Danio rerio cpsf6 Cleavage and polyadenylation specificity factor subunit 6 [Q6NWC6]

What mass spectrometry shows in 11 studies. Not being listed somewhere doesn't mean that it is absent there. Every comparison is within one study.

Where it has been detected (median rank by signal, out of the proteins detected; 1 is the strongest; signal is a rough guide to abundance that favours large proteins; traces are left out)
retina: #180 of 1300 (1 study)
embryo: #720 of 3800 (3 studies, 480 to 2400)
endothelial cells: #570 of 2000 (1 study)
PAC2 cells: #1300 of 6400 (1 study)
brain: #490 of 800 (1 study)
larval trunk: #2000 of 5700 (1 study)
liver: #2100 of 5200 (1 study)
ventricle: #2100 of 5000 (1 study)
atrium: #2300 of 5300 (1 study)
larva: #3700 of 6000 (1 study)